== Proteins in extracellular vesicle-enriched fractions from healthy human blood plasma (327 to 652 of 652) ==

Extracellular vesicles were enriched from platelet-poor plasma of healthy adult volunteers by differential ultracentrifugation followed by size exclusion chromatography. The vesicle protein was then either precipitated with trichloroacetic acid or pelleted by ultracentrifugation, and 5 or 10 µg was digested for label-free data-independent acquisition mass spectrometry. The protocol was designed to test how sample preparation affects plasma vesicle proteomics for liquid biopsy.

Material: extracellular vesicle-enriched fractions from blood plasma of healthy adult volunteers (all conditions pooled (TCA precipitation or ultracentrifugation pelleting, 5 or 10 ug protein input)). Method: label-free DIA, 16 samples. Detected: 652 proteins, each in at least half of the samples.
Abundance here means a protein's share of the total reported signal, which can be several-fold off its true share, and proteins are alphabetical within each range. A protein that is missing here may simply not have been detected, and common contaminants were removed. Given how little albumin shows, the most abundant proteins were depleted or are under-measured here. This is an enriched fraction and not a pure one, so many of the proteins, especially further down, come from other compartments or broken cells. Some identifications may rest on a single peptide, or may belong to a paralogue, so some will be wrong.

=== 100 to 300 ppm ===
ACTA2/ACTG2/ACTC1 (Actin, aortic smooth muscle); usual location: cytoplasm and cytoskeleton
AMBP (Protein AMBP); usual location: secreted and endoplasmic reticulum
C8G (Complement component C8 gamma chain); usual location: secreted and target cell membrane
CAP1 (Adenylyl cyclase-associated protein 1); usual location: cell membrane
CAPN1 (Calpain-1 catalytic subunit); usual location: cytoplasm and cell membrane
CAPZB (F-actin-capping protein subunit beta); usual location: cytoplasm and cytoskeleton
CFB (Complement factor B); usual location: secreted and cell surface
COL6A3 (Collagen alpha-3(VI) chain); usual location: secreted and extracellular space
COLEC10 (Collectin-10); usual location: secreted and Golgi
DDX5 (Probable ATP-dependent RNA helicase DDX5); usual location: nucleus and nucleolus
EEF1G (Elongation factor 1-gamma)
F13B (Coagulation factor XIII B chain); usual location: secreted
FKBP1A (Peptidyl-prolyl cis-trans isomerase FKBP1A); usual location: cytoplasm and cytosol
GDI2 (Rab GDP dissociation inhibitor beta); usual location: cytoplasm and membrane
GPRC5C (G-protein coupled receptor family C group 5 member C); usual location: cell membrane and cytoplasmic vesicle membrane
GSDMA (Gasdermin-A); usual location: cytoplasm and perinuclear region
HNRNPK (Heterogeneous nuclear ribonucleoprotein K); usual location: cytoplasm and nucleus
HSPB1 (Heat shock protein beta-1); usual location: cytoplasm and nucleus
IGHV3-38 (Probable non-functional immunoglobulin heavy variable 3-38); usual location: secreted and cell membrane
LBP (Lipopolysaccharide-binding protein); usual location: secreted and cytoplasmic granule membrane
LGALS3 (Galectin-3); usual location: cytoplasm and nucleus
MBL2 (Mannose-binding protein C); usual location: secreted
PCYOX1 (Prenylcysteine oxidase 1); usual location: lysosome
PDCD6IP (Programmed cell death 6-interacting protein); usual location: cytoplasm and cytosol
PDIA3 (Protein disulfide-isomerase A3); usual location: endoplasmic reticulum and melanosome
PHB1 (Prohibitin 1); usual location: mitochondrion and nucleus
PPIB (Peptidyl-prolyl cis-trans isomerase B); usual location: virion and endoplasmic reticulum
PRDX6 (Peroxiredoxin-6); usual location: cytoplasm and lysosome
PSMA7 (Proteasome subunit alpha type-7); usual location: cytoplasm and nucleus
PSMB2 (Proteasome subunit beta type-2); usual location: cytoplasm and nucleus
PSMB4 (Proteasome subunit beta type-4); usual location: cytoplasm and nucleus
RNASE7 (Ribonuclease 7); usual location: secreted
RPL5 (Large ribosomal subunit protein uL18); usual location: cytoplasm and nucleus
RPS24 (Small ribosomal subunit protein eS24); usual location: cytoplasm and nucleus
SAA4 (Serum amyloid A-4 protein); usual location: secreted
SERPINA12 (Serpin A12); usual location: secreted
SERPINA3 (Alpha-1-antichymotrypsin); usual location: secreted
SERPINB8 (Serpin B8); usual location: cytoplasm
SERPINC1 (Antithrombin-III); usual location: secreted and extracellular space
SMIM1 (Small integral membrane protein 1); usual location: cell membrane
SPTA1 (Spectrin alpha chain, erythrocytic 1); usual location: cytoplasm and cytoskeleton
STX7 (Syntaxin-7); usual location: early endosome membrane
SVEP1 (Sushi, von Willebrand factor type A, EGF and pentraxin domain-containing protein 1); usual location: secreted and nucleus
TAGLN2 (Transgelin-2)
TFG (Protein TFG)
TNC (Tenascin); usual location: secreted and extracellular space
TPM3 (Tropomyosin alpha-3 chain)
UBE2N/UBE2NL (Ubiquitin-conjugating enzyme E2 N); usual location: nucleus and cytoplasm
YWHAH (14-3-3 protein eta)

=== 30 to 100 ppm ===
A1BG (Alpha-1B-glycoprotein); usual location: secreted
ABCA1 (Phospholipid-transporting ATPase ABCA1); usual location: cell membrane and endosome
ADAM10 (Disintegrin and metalloproteinase domain-containing protein 10); usual location: cell membrane and Golgi
ADIPOQ (Adiponectin); usual location: secreted
AFDN (Afadin); usual location: cell junction and adherens junction
AGT (Angiotensinogen); usual location: secreted
ANXA11 (Annexin A11); usual location: cytoplasm and melanosome
AQR (RNA helicase aquarius); usual location: nucleus and nucleoplasm
ARPC2 (Actin-related protein 2/3 complex subunit 2); usual location: cytoplasm and cytoskeleton
ATP1A1 (Sodium/potassium-transporting ATPase subunit alpha-1); usual location: cell membrane and basolateral cell membrane
BAIAP2 (BAR/IMD domain-containing adapter protein 2); usual location: cytoplasm and membrane
BSG (Basigin); usual location: melanosome and cell membrane
C1R (complement subcomponent C1r)
C5AR1 (C5a anaphylatoxin chemotactic receptor 1); usual location: cell membrane and cytoplasmic vesicle
C6 (Complement component C6); usual location: secreted and target cell membrane
C8B (Complement component C8 beta chain); usual location: secreted and target cell membrane
C9 (Complement component C9); usual location: secreted and target cell membrane
CALM1/CALM2/CALM3 (Calmodulin-1); usual location: cytoplasm and cytoskeleton
CAMP (Cathelicidin antimicrobial peptide); usual location: secreted and vesicle
CAVIN1 (Caveolae-associated protein 1); usual location: membrane and caveola
CD37 (Leukocyte antigen CD37); usual location: cell membrane
CD44 (CD44 antigen); usual location: cell membrane and cell projection
CD63 (CD63 antigen); usual location: cell membrane and lysosome
CD82 (CD82 antigen); usual location: cell membrane and cytoplasmic vesicle
CDC42 (Cell division control protein 42 homolog); usual location: cell membrane and cytoplasm
CFHR5 (Complement factor H-related protein 5); usual location: secreted
CLTC (Clathrin heavy chain 1); usual location: cytoplasmic vesicle membrane and membrane
COLEC11 (Collectin-11); usual location: secreted
CORO1A (Coronin-1A); usual location: cytoplasm and cytoskeleton
CPA4 (Carboxypeptidase A4); usual location: secreted
CPB2 (Carboxypeptidase B2); usual location: secreted
CPN1 (Carboxypeptidase N catalytic chain); usual location: secreted and extracellular space
CPN2 (Carboxypeptidase N subunit 2); usual location: secreted
CPNE3 (Copine-3); usual location: nucleus and cytoplasm
CTSG (Cathepsin G); usual location: cell membrane and cytoplasmic granule
CYB5R3 (NADH-cytochrome b5 reductase 3); usual location: endoplasmic reticulum and mitochondrion
EHD1 (EH domain-containing protein 1); usual location: recycling endosome membrane and early endosome membrane
EPB41 (Protein 4.1)
EXTL2 (Exostosin-like 2); usual location: endoplasmic reticulum and secreted
EZR (Ezrin); usual location: apical cell membrane and cell projection
F11R (Junctional adhesion molecule A); usual location: cell junction and tight junction
F13A1 (Coagulation factor XIII A chain); usual location: cytoplasm and secreted
F2 (Prothrombin); usual location: secreted and extracellular space
FAM151A (Protein FAM151A); usual location: membrane
FBLN1 (Fibulin-1); usual location: secreted and extracellular space
FLNB (Filamin-B); usual location: cytoplasm and cell cortex
FLOT1 (Flotillin-1); usual location: cell membrane and endosome
FSCN1 (Fascin); usual location: cytoplasm and cytosol
GLIPR2 (Golgi-associated plant pathogenesis-related protein 1); usual location: Golgi
GNAQ (Guanine nucleotide-binding protein G(q) subunit alpha); usual location: cell membrane and Golgi
GP1BA (Platelet glycoprotein Ib alpha chain); usual location: membrane
GSTP1 (Glutathione S-transferase P); usual location: cytoplasm and mitochondrion
GYPC (Glycophorin-C); usual location: cell membrane
HGFAC (Hepatocyte growth factor activator serine protease); usual location: secreted
HLA-A (HLA class I histocompatibility antigen, A alpha chain); usual location: cell membrane and endoplasmic reticulum
HLA-B (HLA class I histocompatibility antigen, B alpha chain); usual location: cell membrane and endoplasmic reticulum
HNRNPA1/HNRNPA1L2 (Heterogeneous nuclear ribonucleoprotein A1); usual location: nucleus and cytoplasm
HPRT1 (Hypoxanthine-guanine phosphoribosyltransferase); usual location: cytoplasm
HPX (Hemopexin); usual location: secreted
IDH1 (Isocitrate dehydrogenase [NADP] cytoplasmic); usual location: cytoplasm and cytosol
IGFBP5 (Insulin-like growth factor-binding protein 5); usual location: secreted and cytoplasm
IGHV1-18 (Immunoglobulin heavy variable 1-18); usual location: secreted and cell membrane
IGHV1-46 (Immunoglobulin heavy variable 1-46); usual location: secreted and cell membrane
IGHV2-70D/IGHV2-70 (Immunoglobulin heavy variable 2-70D); usual location: secreted and cell membrane
IGHV3-73 (Immunoglobulin heavy variable 3-73); usual location: secreted and cell membrane
IGKV1D-16 (Immunoglobulin kappa variable 1D-16); usual location: secreted and cell membrane
IGKV2-28/IGKV2D-28 (Immunoglobulin kappa variable 2-28); usual location: secreted and cell membrane
IGKV2-30 (Immunoglobulin kappa variable 2-30); usual location: secreted and cell membrane
IGLV2-23 (Immunoglobulin lambda variable 2-23); usual location: secreted and cell membrane
IGLV3-19 (Immunoglobulin lambda variable 3-19); usual location: secreted and cell membrane
IGLV3-9 (Immunoglobulin lambda variable 3-9); usual location: secreted and cell membrane
IQGAP1 (Ras GTPase-activating-like protein IQGAP1); usual location: cell membrane and nucleus
ITGA6 (Integrin alpha-6)
KHDRBS1 (KH domain-containing, RNA-binding, signal transduction-associated protein 1); usual location: nucleus and cytoplasm
LAMP1 (Lysosome-associated membrane glycoprotein 1); usual location: lysosome and endosome membrane
LAMP2 (Lysosome-associated membrane glycoprotein 2); usual location: lysosome and endosome membrane
LIMS1 (LIM and senescent cell antigen-like-containing domain protein 1); usual location: cell junction and focal adhesion
MASP1 (Mannan-binding lectin serine protease 1); usual location: secreted
MPO (Myeloperoxidase); usual location: lysosome
MYCT1 (Myc target protein 1); usual location: nucleus
MYL12B/MYL12A (Myosin regulatory light chain 12B)
NHERF1 (Na(+)/H(+) exchange regulatory cofactor NHE-RF1); usual location: cytoplasm and apical cell membrane
NRGN (Neurogranin)
ORM2 (Alpha-1-acid glycoprotein 2); usual location: secreted
P4HB (protein disulfide-isomerase)
PECAM1 (Platelet endothelial cell adhesion molecule); usual location: cell membrane and membrane raft
PLEK (Pleckstrin)
POF1B (Protein POF1B); usual location: cell junction and tight junction
PON1 (Serum paraoxonase/arylesterase 1); usual location: secreted and extracellular space
PSMA5 (Proteasome subunit alpha type-5); usual location: cytoplasm and nucleus
PSMA6 (Proteasome subunit alpha type-6); usual location: cytoplasm and nucleus
PSMB1 (Proteasome subunit beta type-1); usual location: cytoplasm and nucleus
PSMB3 (Proteasome subunit beta type-3); usual location: cytoplasm and nucleus
PTPRC (Receptor-type tyrosine-protein phosphatase C); usual location: cell membrane and membrane raft
RAB10 (Ras-related protein Rab-10); usual location: cytoplasmic vesicle membrane and Golgi
RAB5C (Ras-related protein Rab-5C); usual location: cell membrane and early endosome membrane
RAC1 (Ras-related C3 botulinum toxin substrate 1); usual location: cell membrane and melanosome
RAP2B (Ras-related protein Rap-2b); usual location: recycling endosome membrane
RGSL1 (Regulator of G-protein signaling protein-like); usual location: membrane
RHAG (Ammonium transporter Rh type A); usual location: membrane
RPL17 (Large ribosomal subunit protein uL22); usual location: cytoplasm
RPL23 (Large ribosomal subunit protein uL14); usual location: cytoplasm
RPL36A/RPL36AL (Large ribosomal subunit protein eL42); usual location: cytoplasm
RPL38 (Large ribosomal subunit protein eL38); usual location: cytoplasm
S100A16 (Protein S100-A16); usual location: nucleus and nucleolus
SCGB1D2 (Secretoglobin family 1D member 2); usual location: secreted
SDR9C7 (Short-chain dehydrogenase/reductase family 9C member 7); usual location: cytoplasm
SERPINA5 (Plasma serine protease inhibitor); usual location: secreted and extracellular space
SERPINB1 (Leukocyte elastase inhibitor); usual location: secreted and cytoplasm
SERPINF1 (Pigment epithelium-derived factor); usual location: secreted and melanosome
SLC2A3/SLC2A14 (Solute carrier family 2, facilitated glucose transporter member 3); usual location: cell membrane and perikaryon
SLC7A5 (Large neutral amino acids transporter small subunit 1); usual location: apical cell membrane and cell membrane
SRC (Proto-oncogene tyrosine-protein kinase Src); usual location: cell membrane and mitochondrion
SSC5D (Soluble scavenger receptor cysteine-rich domain-containing protein SSC5D); usual location: secreted and cytoplasm
STEAP3 (Metalloreductase STEAP3); usual location: endosome membrane
TGFBI (Transforming growth factor-beta-induced protein ig-h3); usual location: secreted and extracellular space
TMA7 (Translation machinery-associated protein 7)
TXN (Thioredoxin); usual location: nucleus and cytoplasm
VDAC2 (Non-selective voltage-gated ion channel VDAC2); usual location: mitochondrion and membrane
YBX3/YBX1/YBX2 (Y-box-binding protein 3); usual location: cytoplasm and nucleus

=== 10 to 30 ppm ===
AFM (Afamin); usual location: secreted
ALDH16A1 (Aldehyde dehydrogenase family 16 member A1)
ANGPTL6 (Angiopoietin-related protein 6); usual location: secreted
APOA2 (Apolipoprotein A-II); usual location: secreted
APOF (Apolipoprotein F); usual location: secreted
ARF6 (ADP-ribosylation factor 6); usual location: cytoplasm and cytosol
ARHGDIA (Rho GDP-dissociation inhibitor 1); usual location: cytoplasm
ARPC3 (Actin-related protein 2/3 complex subunit 3); usual location: cytoplasm and cytoskeleton
ARRDC1 (Arrestin domain-containing protein 1); usual location: cell membrane
ATP1B3 (Sodium/potassium-transporting ATPase subunit beta-3); usual location: apical cell membrane and basolateral cell membrane
ATP6V0D1 (V-type proton ATPase subunit d 1); usual location: membrane and lysosome
BASP1 (Brain acid soluble protein 1); usual location: cell membrane and cell projection
C4B (Complement C4-B); usual location: secreted and synapse
C7 (Complement component C7); usual location: secreted and target cell membrane
C8A (Complement component C8 alpha chain); usual location: secreted and target cell membrane
CA2 (Carbonic anhydrase 2); usual location: cytoplasm and cell membrane
CD53 (Leukocyte surface antigen CD53); usual location: cell membrane and cell junction
CD81 (CD81 antigen); usual location: cell membrane and basolateral cell membrane
CLIC4 (Chloride intracellular channel protein 4); usual location: cytoplasm and cytoskeleton
COL1A1 (Collagen alpha-1(I) chain); usual location: secreted and extracellular space
COL1A2 (Collagen alpha-2(I) chain); usual location: secreted and extracellular space
CORO1C (Coronin-1C); usual location: cell membrane and cell projection
DDX3X (RNA helicase)
DERA (Deoxyribose-phosphate aldolase); usual location: cytoplasm and cytoplasmic granule
EIF6 (Eukaryotic translation initiation factor 6); usual location: cytoplasm and nucleus
FCER1G (High affinity immunoglobulin epsilon receptor subunit gamma); usual location: cell membrane
FCN1 (Ficolin-1); usual location: secreted and cell membrane
GNA13 (Guanine nucleotide-binding protein subunit alpha-13); usual location: cell membrane and melanosome
GNAS (Guanine nucleotide-binding protein G(s) subunit alpha isoforms short); usual location: cell membrane
GPLD1 (Phosphatidylinositol-glycan-specific phospholipase D); usual location: secreted
HMGN2 (Non-histone chromosomal protein HMG-17); usual location: nucleus and cytoplasm
IFITM1/IFITM3/IFITM2 (Interferon-induced transmembrane protein 1); usual location: cell membrane and lysosome
IGHV1OR15-1 (Immunoglobulin heavy variable 1/OR15-1 (non-functional))
IGHV2-26 (Immunoglobulin heavy variable 2-26); usual location: secreted and cell membrane
IGHV4-4 (Immunoglobulin heavy variable 4-4); usual location: secreted and cell membrane
IGLV6-57 (Immunoglobulin lambda variable 6-57); usual location: secreted and cell membrane
ITGB2 (Integrin beta)
KPNB1 (Importin subunit beta-1); usual location: cytoplasm and nucleus
LCN2 (Neutrophil gelatinase-associated lipocalin); usual location: secreted and cytoplasmic granule lumen
LCP1 (Plastin-2); usual location: cytoplasm and cytoskeleton
LTBP1 (Latent-transforming growth factor beta-binding protein 1); usual location: secreted and extracellular space
MASP2 (Mannan-binding lectin serine protease 2); usual location: secreted
MFGE8 (Lactadherin); usual location: membrane and secreted
MME (Neprilysin); usual location: cell membrane
MTAP (S-methyl-5'-thioadenosine phosphorylase); usual location: cytoplasm and nucleus
NAP1L1 (Nucleosome assembly protein 1-like 1)
NHERF2 (Na(+)/H(+) exchange regulatory cofactor NHE-RF2); usual location: endomembrane system and nucleus
NPEPPS (Puromycin-sensitive aminopeptidase); usual location: cytoplasm and cytosol
OIT3 (Oncoprotein-induced transcript 3 protein); usual location: nucleus
PCDHA4 (Protocadherin alpha-4); usual location: cell membrane
PEBP1 (Phosphatidylethanolamine-binding protein 1); usual location: cytoplasm
PPP1CA (Serine/threonine-protein phosphatase PP1-alpha catalytic subunit); usual location: cytoplasm and nucleus
PPP1R14A (Protein phosphatase 1 regulatory subunit 14A); usual location: cytoplasm
RAB1B (Ras-related protein Rab-1B); usual location: cytoplasm and membrane
RAB8B (Ras-related protein Rab-8B); usual location: cell membrane and cytoplasmic vesicle
RAC2 (Ras-related C3 botulinum toxin substrate 2); usual location: cytoplasm
RALA (Ras-related protein Ral-A); usual location: cell membrane and cleavage furrow
RPL6 (Large ribosomal subunit protein eL6); usual location: cytoplasm and cytosol
SELPLG (P-selectin glycoprotein ligand 1); usual location: membrane
SERPINA4 (Kallistatin); usual location: secreted
SERPIND1 (Heparin cofactor 2)
SH3BGRL3 (SH3 domain-binding glutamic acid-rich-like protein 3); usual location: cytoplasm and cytosol
SLC1A5 (Neutral amino acid transporter B(0)); usual location: cell membrane and melanosome
SLC3A2 (Amino acid transporter heavy chain SLC3A2); usual location: apical cell membrane and cell membrane
SLC44A2 (Choline transporter-like protein 2); usual location: cell membrane and mitochondrion
SLC7A1 (High affinity cationic amino acid transporter 1); usual location: cell membrane
SNAP23 (Synaptosomal-associated protein 23); usual location: cell membrane and synapse
TSPAN14 (Tetraspanin-14); usual location: cell membrane
TSPAN9 (Tetraspanin-9); usual location: membrane
TUBB1 (Tubulin beta-1 chain); usual location: cytoplasm and cytoskeleton
VNN1 (Pantetheinase); usual location: cell membrane
YWHAB (14-3-3 protein beta/alpha); usual location: cytoplasm and melanosome
ZYX (Zyxin); usual location: cytoplasm and cytoskeleton

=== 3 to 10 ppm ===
ABCB6 (ATP-binding cassette sub-family B member 6); usual location: cell membrane and mitochondrion
ACTR3/ACTR3B (Actin-related protein 3); usual location: cytoplasm and cytoskeleton
ADAMTS13 (A disintegrin and metalloproteinase with thrombospondin motifs 13); usual location: secreted
ALAD (Delta-aminolevulinic acid dehydratase); usual location: cytoplasm and cytosol
ATP6V0A1 (V-type proton ATPase 116 kDa subunit a 1); usual location: cytoplasmic vesicle and clathrin-coated vesicle membrane
BIN2 (Bridging integrator 2); usual location: cytoplasm and cell projection
BLVRB (Flavin reductase (NADPH)); usual location: cytoplasm
CLDN5 (Claudin-5); usual location: cell junction and tight junction
CYFIP1 (Cytoplasmic FMR1-interacting protein 1); usual location: cytoplasm and perinuclear region
FLOT2 (Flotillin-2); usual location: cell membrane and membrane
GCLC (Glutamate--cysteine ligase catalytic subunit)
GNB2 (Guanine nucleotide-binding protein G(I)/G(S)/G(T) subunit beta-2); usual location: cytoplasm and perinuclear region
HABP2 (Factor VII-activating protease); usual location: secreted
HAL (Histidine ammonia-lyase)
HSPG2 (Basement membrane-specific heparan sulfate proteoglycan core protein); usual location: secreted and extracellular space
HTATIP2 (Protein HTATIP2); usual location: cytoplasm
IGFALS (Insulin-like growth factor-binding protein complex acid labile subunit); usual location: secreted and extracellular space
IGLC7 (Immunoglobulin lambda constant 7); usual location: secreted and cell membrane
IGLV10-54 (Immunoglobulin lambda variable 10-54); usual location: secreted and cell membrane
ILK (Scaffold protein ILK); usual location: cell junction and focal adhesion
ITGA4 (Integrin alpha-4); usual location: membrane
ITIH3 (Inter-alpha-trypsin inhibitor heavy chain H3); usual location: secreted
LRP1 (Prolow-density lipoprotein receptor-related protein 1); usual location: cell membrane and membrane
MARCKS (Myristoylated alanine-rich C-kinase substrate); usual location: cell membrane and cytoplasm
MARCKSL1 (MARCKS-related protein); usual location: cytoplasm and cytoskeleton
MMP9 (Matrix metalloproteinase-9); usual location: secreted and extracellular space
OLFM4 (Olfactomedin-4); usual location: secreted and extracellular space
PARK7 (Parkinson disease protein 7); usual location: cell membrane and cytoplasm
PI4K2A (Phosphatidylinositol 4-kinase type 2-alpha); usual location: Golgi and membrane raft
PNP (Purine nucleoside phosphorylase); usual location: cytoplasm
PRH1 (Salivary acidic proline-rich phosphoprotein 1/2); usual location: secreted
PSMC5 (26S proteasome regulatory subunit 8); usual location: cytoplasm and nucleus
PTPRB (Receptor-type tyrosine-protein phosphatase beta); usual location: membrane
RHOA (Transforming protein RhoA); usual location: cell membrane and cytoplasm
RNASE4 (Ribonuclease 4); usual location: secreted
SLC16A3 (Monocarboxylate transporter 4); usual location: cell membrane and basolateral cell membrane
SLC29A1 (Equilibrative nucleoside transporter 1); usual location: basolateral cell membrane and apical cell membrane
SLC2A4 (Solute carrier family 2, facilitated glucose transporter member 4); usual location: cell membrane and endomembrane system
SLC44A1 (Choline transporter-like protein 1); usual location: cell membrane and mitochondrion
SPDL1 (Protein Spindly); usual location: cytoplasm and cytoskeleton
SRSF7 (Serine/arginine-rich splicing factor 7); usual location: nucleus and cytoplasm
ST8SIA4 (CMP-N-acetylneuraminate-poly-alpha-2,8-sialyltransferase); usual location: Golgi and secreted
STXBP2 (Syntaxin-binding protein 2)
STXBP3 (Syntaxin-binding protein 3); usual location: cytoplasm and cytosol
TNK1 (Non-receptor tyrosine-protein kinase TNK1); usual location: cytoplasm and membrane
TSPAN2 (Tetraspanin-2); usual location: membrane
TTYH3 (Protein tweety homolog 3); usual location: cell membrane
VASP (Vasodilator-stimulated phosphoprotein); usual location: cytoplasm and cytoskeleton

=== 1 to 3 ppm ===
ANXA4 (Annexin A4); usual location: zymogen granule membrane
ARF4 (ADP-ribosylation factor 4); usual location: Golgi and membrane
ATP2B1/ATP2B4 (Plasma membrane calcium-transporting ATPase 1); usual location: cell membrane and basolateral cell membrane
B2M (Beta-2-microglobulin); usual location: secreted and cell surface
C1QTNF3 (Complement C1q tumor necrosis factor-related protein 3); usual location: secreted
C1S (Complement C1s subcomponent); usual location: secreted and cell surface
EFHD2 (EF-hand domain-containing protein D2); usual location: membrane raft
FABP4 (Fatty acid-binding protein, adipocyte); usual location: cytoplasm and nucleus
FOLH1/FOLH1B (Glutamate carboxypeptidase 2); usual location: cell membrane and cytoplasm
GANAB (Neutral alpha-glucosidase AB); usual location: endoplasmic reticulum and Golgi
GBA1 (Lysosomal acid glucosylceramidase); usual location: lysosome
GGH (Gamma-glutamyl hydrolase); usual location: secreted and extracellular space
HMGB2 (High mobility group protein B2); usual location: nucleus and chromosome
HNRNPA3 (Heterogeneous nuclear ribonucleoprotein A3); usual location: nucleus
IGLV5-45 (Immunoglobulin lambda variable 5-45); usual location: secreted and cell membrane
LASP1 (LIM and SH3 domain protein 1); usual location: cytoplasm and cell cortex
MAPRE1 (Microtubule-associated protein RP/EB family member 1); usual location: cytoplasm and cytoskeleton
MAPRE2 (Microtubule-associated protein RP/EB family member 2); usual location: cytoplasm and cytoskeleton
PSMD3 (26S proteasome non-ATPase regulatory subunit 3)
RAB8A (Ras-related protein Rab-8A); usual location: cell membrane and Golgi
RRAS (Ras-related protein R-Ras); usual location: cell membrane
SERPINA10 (Protein Z-dependent protease inhibitor); usual location: secreted
SPP2 (Secreted phosphoprotein 24); usual location: secreted
STX11 (Syntaxin-11); usual location: membrane and Golgi
TMCO1 (Calcium load-activated calcium channel); usual location: endoplasmic reticulum and Golgi
TNXB (Tenascin-X); usual location: secreted and extracellular space
WARS1 (Tryptophan--tRNA ligase, cytoplasmic); usual location: cytoplasm

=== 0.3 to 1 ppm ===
CAB39 (Calcium-binding protein 39); usual location: cytoplasm
CD2 (T-cell surface antigen CD2); usual location: cell membrane
FYB1 (FYN-binding protein 1); usual location: cytoplasm and nucleus
GNAI3 (Guanine nucleotide-binding protein G(i) subunit alpha-3); usual location: cytoplasm and cell membrane
IGLV4-69 (Immunoglobulin lambda variable 4-69); usual location: secreted and cell membrane
SLC25A3 (Solute carrier family 25 member 3); usual location: mitochondrion
SNRPB/SNRPN (Small nuclear ribonucleoprotein-associated proteins B and B'); usual location: cytoplasm and cytosol
TSG101 (Tumor susceptibility gene 101 protein); usual location: cytoplasm and early endosome membrane

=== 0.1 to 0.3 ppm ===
TYMP (Thymidine phosphorylase)